Title: Os07g0614500 (Elongation factor 1-delta 1), Oryza sativa

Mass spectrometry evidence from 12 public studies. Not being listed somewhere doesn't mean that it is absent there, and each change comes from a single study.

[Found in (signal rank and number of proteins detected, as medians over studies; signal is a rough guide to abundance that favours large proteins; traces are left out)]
seed: rank 48 of 6000 (1 study)
cultured cells: rank 110 of 1900 (1 study)
shoot (Oryza sativa with Rhizoctonia solani): rank 180 of 4300 (1 study)
leaf: rank 200 of 4500 (8 studies, middle half 130 to 490)
shoot: rank 220 of 4300 (1 study)
leaf (Oryza sativa with Magnaporthe oryzae): rank 200 of 2300 (1 study)
anther: rank 180 of 1700 (1 study)
seedling: rank 310 of 4200 (1 study)
leaf (Oryza sativa with Schizotetranychus oryzae): rank 210 of 510 (1 study)

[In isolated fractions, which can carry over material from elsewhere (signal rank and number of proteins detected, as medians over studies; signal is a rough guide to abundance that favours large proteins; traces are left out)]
shoot, extracellular vesicles (Oryza sativa with Rhizoctonia solani): rank 220 of 3300 (1 study)
shoot, extracellular vesicles: rank 260 of 3900 (1 study)

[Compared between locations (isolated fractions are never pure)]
seed vs leaf [Oryza sativa]: 2.5× higher (n=3)